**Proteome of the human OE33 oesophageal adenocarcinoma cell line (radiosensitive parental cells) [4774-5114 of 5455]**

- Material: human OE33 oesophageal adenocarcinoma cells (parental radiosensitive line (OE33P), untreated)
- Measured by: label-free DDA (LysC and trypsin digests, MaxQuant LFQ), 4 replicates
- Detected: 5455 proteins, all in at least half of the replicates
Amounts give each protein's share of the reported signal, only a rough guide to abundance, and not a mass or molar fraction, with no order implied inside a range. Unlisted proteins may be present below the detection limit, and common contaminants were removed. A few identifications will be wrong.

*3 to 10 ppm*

| symbol | accession |
| --- | --- |
| AAGAB | Q6PD74 |
| ABCB7 | O75027 |
| ABCG2 | Q9UNQ0 |
| ABHD17B | Q5VST6 |
| ACOX3 | O15254 |
| ACTR6 | Q9GZN1 |
| AFF4 | Q9UHB7 |
| AGAP3 | Q96P47 |
| AGPAT4 | Q9NRZ5 |
| AIM1L | E9PIR9 |
| ALAD | P13716 |
| ALDH6A1 | Q02252 |
| ALKBH8 | Q96BT7 |
| ALOX5 | P09917 |
| AP1S3 | Q96PC3 |
| AP5B1 | Q2VPB7 |
| APIP | Q96GX9 |
| ARAP3 | Q8WWN8 |
| ARHGAP5 | Q13017 |
| ARHGEF7 | B1ALK7 |
| ARIH2 | O95376 |
| ARL6IP6 | Q8N6S5 |
| ATE1 | O95260 |
| ATF1 | P18846 |
| ATP2B4 | P23634 |
| ATXN3 | P54252 |
| B4GALT5 | O43286 |
| BABAM1 | Q9NWV8 |
| BABAM2 | Q9NXR7 |
| BCR | P11274 |
| BLTP2 | Q14667 |
| BOD1L1 | Q8NFC6 |
| C17orf75 | Q9HAS0 |
| C2orf49 | Q9BVC5 |
| CA2 | P00918 |
| CAB39L | Q9H9S4 |
| CALCOCO2 | Q13137 |
| CASP2 | P42575 |
| CCDC186 | Q7Z3E2 |
| CCDC93 | Q567U6 |
| CCDC9B | Q6ZUT6 |
| CCNDBP1 | O95273 |
| CDC42EP4 | Q9H3Q1 |
| CDK13 | Q14004 |
| CDKN2AIPNL | Q96HQ2 |
| CEBPB | P17676 |
| CFAP298 | P57076 |
| CFDP1 | Q9UEE9 |
| CHKB | Q9Y259 |
| CIB1 | Q99828 |
| CKMT1A | P12532 |
| CLCN2 | P51788 |
| CLEC16A | Q2KHT3 |
| CLEC3B | P05452 |
| CMBL | Q96DG6 |
| COQ6 | Q9Y2Z9 |
| COQ7 | Q99807 |
| CPTP | Q5TA50 |
| CRACR2B | Q8N4Y2 |
| CRYZL1 | O95825 |
| CSNK1E | P49674 |
| CTSH | P09668 |
| CTSL | P07711 |
| CTSS | P25774 |
| CUL7 | Q14999 |
| CUSTOS | Q96C57 |
| CYB561 | P49447 |
| DCP1A | Q9NPI6 |
| DDB2 | Q92466 |
| DEF6 | Q9H4E7 |
| DENND11 | A4D1U4 |
| DENND4C | Q5VZ89 |
| DGKZ | Q13574 |
| DIAPH2 | O60879 |
| DMAP1 | Q9NPF5 |
| DNAJB14 | Q8TBM8 |
| DNAJC16 | Q9Y2G8 |
| DOCK4 | Q8N1I0 |
| DOLK | Q9UPQ8 |
| DPCD | Q9BVM2 |
| DPH2 | Q9BQC3 |
| DSN1 | Q9H410 |
| EDEM3 | Q9BZQ6 |
| ELMOD2 | Q8IZ81 |
| ELP6 | Q0PNE2 |
| EMC4 | Q5J8M3 |
| ENO2 | P09104 |
| ENTPD6 | O75354 |
| ERCC5 | P28715 |
| ERGIC1 | Q969X5 |
| ERICH1 | Q86X53 |
| ETFA | P13804 |
| FAM114A1 | Q8IWE2 |
| FAM133B | Q5BKY9 |
| FAM177A1 | Q8N128 |
| FAM210A | Q96ND0 |
| FAM76B | Q5HYJ3 |
| FAM8A1 | Q9UBU6 |
| FBXO30 | Q8TB52 |
| FIRRM | Q9NSG2 |
| FLVCR1 | Q9Y5Y0 |
| FLYWCH1 | Q4VC44 |
| FLYWCH2 | Q96CP2 |
| FOXK2 | Q01167 |
| FRG1 | Q14331 |
| FUT4 | P22083 |
| GCFC2 | P16383 |
| GDPGP1 | Q6ZNW5 |
| GLT8D1 | Q68CQ7 |
| GOLPH3L | Q9H4A5 |
| GPAM | Q9HCL2 |
| GPAT4 | Q86UL3 |
| GPATCH8 | Q9UKJ3 |
| GPD1L | Q8N335 |
| GPN3 | Q9UHW5 |
| GSDMD | P57764 |
| GSTT1 | P30711 |
| GSTZ1 | O43708 |
| GTF2A1 | P52655 |
| GXYLT1 | Q4G148 |
| HIGD1A/HIGD1C | Q9Y241 |
| HIGD2A | Q9BW72 |
| HMG20B | Q9P0W2 |
| HSDL1 | Q3SXM5 |
| IGF1R | P08069 |
| INPP5F | Q9Y2H2 |
| INTS15 | Q96N11 |
| ISG20L2 | Q9H9L3 |
| ITFG1 | Q8TB96 |
| ITGB5 | P18084 |
| ITPKC | Q96DU7 |
| JTB | O76095 |
| KGD4 | P82909 |
| KIF13B | Q9NQT8 |
| KIF14 | Q15058 |
| KIF1B | O60333 |
| KLHDC4 | Q8TBB5 |
| KLHL18 | O94889 |
| LACTB | P83111 |
| LAMTOR5 | O43504 |
| LCN2 | P80188 |
| LEPROT | O15243 |
| LGALSL | Q3ZCW2 |
| LRCH3 | Q96II8 |
| LRIF1 | Q5T3J3 |
| LTBR | P36941 |
| MACO1 | Q8N5G2 |
| MAP2K4 | P45985 |
| MASTL | Q96GX5 |
| MCRIP1 | C9JLW8 |
| MEA1 | Q16626 |
| MED13 | Q9UHV7 |
| MED16 | Q9Y2X0 |
| METTL16 | Q86W50 |
| METTL26 | Q96S19 |
| MICALL1 | Q8N3F8 |
| MICU2 | Q8IYU8 |
| MIER1 | Q8N108 |
| MINDY3 | Q9H8M7 |
| MKKS | Q9HB66 |
| MKRN2 | Q9H000 |
| MMADHC | Q9H3L0 |
| MMTAG2 | Q9BU76 |
| MPHOSPH8 | Q99549 |
| MPZL1 | O95297 |
| MPZL2 | O60487 |
| MSH3 | P20585 |
| MSI2 | Q96DH6 |
| MTMR2 | Q13614 |
| MTO1 | Q9Y2Z2 |
| MTR | Q99707 |
| MYO10 | Q9HD67 |
| NAF1 | Q96HR8 |
| NAPEPLD | Q6IQ20 |
| NCKIPSD | Q9NZQ3 |
| NCOA2 | Q15596 |
| NDUFAF1 | Q9Y375 |
| NF2 | P35240 |
| NFAT5 | O94916 |
| NKAP/NKAPL | Q8N5F7 |
| NSD3 | Q9BZ95 |
| NSL1 | Q96IY1 |
| NSMCE1 | Q8WV22 |
| NSMCE2 | Q96MF7 |
| NSUN6 | Q8TEA1 |
| NXN | Q6DKJ4 |
| NXT1 | Q9UKK6 |
| OSBPL10 | Q9BXB5 |
| OTUD4 | Q01804 |
| OXSM | Q9NWU1 |
| PADI1 | Q9ULC6 |
| PDCD4 | Q53EL6 |
| PDCL | Q13371 |
| PDE4DIP | Q5VU43 |
| PDK1 | Q15118 |
| PDRG1 | Q9NUG6 |
| PDZD11 | Q5EBL8 |
| PEX10 | O60683 |
| PGS1 | Q32NB8 |
| PIH1D1 | Q9NWS0 |
| PIP4P1 | Q86T03 |
| PIR | O00625 |
| PITPNM1 | O00562 |
| PMM1 | Q92871 |
| POFUT2 | Q9Y2G5 |
| POLB | P06746 |
| POLR3A | O14802 |
| POMK | Q9H5K3 |
| PPP1R21 | Q6ZMI0 |
| PPP1R35 | Q8TAP8 |
| PPP1R9B | Q96SB3 |
| PPP2R3A | Q06190 |
| PPT2 | A0A0G2JH76 |
| PRSS23 | O95084 |
| PTOV1 | Q86YD1 |
| PUS7L | Q9H0K6 |
| QTRT2 | Q9H974 |
| RAB4B | P61018 |
| RAB9A | P51151 |
| RABL3 | Q5HYI8 |
| RAP2C | Q9Y3L5 |
| RBM26 | Q5T8P6 |
| RBM33 | Q96EV2 |
| RHOT1 | Q8IXI2 |
| RIMOC1 | A6NDU8 |
| RIPK2 | O43353 |
| RLIM | Q9NVW2 |
| RMND1 | Q9NWS8 |
| RNASEH2B | Q5TBB1 |
| RPAP1 | Q9BWH6 |
| RPUSD1 | Q9UJJ7 |
| RRAGC/RRAGD | Q9HB90 |
| RRP36 | Q96EU6 |
| RSRC2 | Q7L4I2 |
| RUFY2 | Q8WXA3 |
| S100A4 | P26447 |
| SCO1 | O75880 |
| SDSL | Q96GA7 |
| SETD1A | O15047 |
| SETD2 | Q9BYW2 |
| SETDB1 | Q15047 |
| SGSH | P51688 |
| SH3GLB2 | Q9NR46 |
| SH3YL1 | Q96HL8 |
| SIN3B | O75182 |
| SLC20A2 | Q08357 |
| SLC25A20 | O43772 |
| SLC25A33 | Q9BSK2 |
| SLC37A4 | O43826 |
| SLC39A7 | Q92504 |
| SLC41A3 | Q96GZ6 |
| SLC4A7 | H7C3C4 |
| SLC52A2 | Q9HAB3 |
| SLMAP | Q14BN4 |
| SMIM12 | Q96EX1 |
| SMIM13 | P0DJ93 |
| SMPDL3B | Q92485 |
| SMYD3 | Q9H7B4 |
| SNRNP27 | Q8WVK2 |
| SNX18 | Q96RF0 |
| SPPL2A | Q8TCT8 |
| SRC | P12931 |
| SREK1 | Q8WXA9 |
| SRGAP1 | Q7Z6B7 |
| STEEP1 | Q9H5V9 |
| STK24 | Q9Y6E0 |
| STK4 | Q13043 |
| STX17 | P56962 |
| STX18 | Q9P2W9 |
| SUFU | Q9UMX1 |
| SUGP2 | Q8IX01 |
| SYTL2 | Q9HCH5 |
| SYTL4 | Q96C24 |
| SZRD1 | Q7Z422 |
| TAF1C | Q15572 |
| TASOR | Q9UK61 |
| TASOR2 | Q5VWN6 |
| TBC1D10A | Q9BXI6 |
| TBC1D12 | O60347 |
| TEFM | Q96QE5 |
| TJP3 | O95049 |
| TM2D2 | Q9BX73 |
| TMEM131 | Q92545 |
| TMEM141 | Q96I45 |
| TMEM164 | Q5U3C3 |
| TMX4 | Q9H1E5 |
| TNRC6A | Q8NDV7 |
| TNRC6B | Q9UPQ9 |
| TOE1 | Q96GM8 |
| TOMM20 | Q15388 |
| TOR2A | Q5JU69 |
| TP53 | P04637 |
| TPRKB | Q9Y3C4 |
| TRAPPC10 | P48553 |
| TRAPPC2L | Q9UL33 |
| TRAPPC6B | Q86SZ2 |
| TRIM24 | O15164 |
| TRMT61B | Q9BVS5 |
| TRPT1 | Q86TN4 |
| TRUB2 | O95900 |
| TSC2 | P49815 |
| TSEN15 | Q8WW01 |
| TTC12 | Q9H892 |
| TTK | P33981 |
| TTL | Q8NG68 |
| TWNK | Q96RR1 |
| UIMC1 | Q96RL1 |
| ULBP3 | Q9BZM4 |
| UQCC4 | Q4G0I0 |
| UQCR11 | O14957 |
| USP33 | Q8TEY7 |
| USP46 | P62068 |
| USP6NL | Q92738 |
| VCPIP1 | Q96JH7 |
| VPS13D | Q5THJ4 |
| VPS37A | Q8NEZ2 |
| VPS8 | Q8N3P4 |
| VTI1B | Q9UEU0 |
| WASL | O00401 |
| WDR13 | Q9H1Z4 |
| WDR48 | Q8TAF3 |
| WIZ | O95785 |
| WNK1 | Q9H4A3 |
| XYLT2 | Q9H1B5 |
| YES1 | P07947 |
| YJU2 | Q9BW85 |
| YPEL5 | P62699 |
| ZBTB11 | O95625 |
| ZFC3H1 | O60293 |
| ZFP91 | Q96JP5 |
| ZMYM3 | Q14202 |
| ZNF428 | Q96B54 |
| ZNF511 | Q8NB15 |
| ZNF512 | Q96ME7 |
| ZNF592 | Q92610 |
| ZNF622 | Q969S3 |
| ZNFX1 | Q9P2E3 |
| ZNRF2 | Q8NHG8 |
| ZSWIM8 | A7E2V4 |
| ZWINT | O95229 |
| ZZEF1 | O43149 |